== CL 71:3 ==

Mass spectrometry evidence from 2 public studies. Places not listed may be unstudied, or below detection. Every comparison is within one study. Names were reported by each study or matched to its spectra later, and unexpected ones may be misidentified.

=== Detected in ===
  A375 cells (Homo sapiens) | 1 study
  RCC4 cells (Homo sapiens) | 1 study

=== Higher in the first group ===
  human A375 melanoma cells | vemurafenib-resistant vs parental | 3.4x (n=4)